Pseudomonas aeruginosa Putative nonribosomal peptide synthetase (PA14_11140)

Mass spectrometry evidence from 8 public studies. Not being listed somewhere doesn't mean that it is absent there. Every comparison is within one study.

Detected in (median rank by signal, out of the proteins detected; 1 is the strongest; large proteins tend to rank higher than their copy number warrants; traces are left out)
• cultured cells [rank 460 of 2600 (7 studies, 13 to 970)]

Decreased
• nutrient-replete growth vs 48 h nitrogen starvation [Pseudomonas aeruginosa UCBPP-PA14 cells in MOPS minimal medium]: 23-fold (n=4)
• 3 h vs 1 h of growth [Pseudomonas aeruginosa PA14 liquid cultures]: 6.4-fold (n=4)
• 6 h vs 1 h of growth [Pseudomonas aeruginosa PA14 liquid cultures]: 4.7-fold (n=4)
• 10 h vs 1 h of growth [Pseudomonas aeruginosa PA14 liquid cultures]: 1.8-fold (n=4)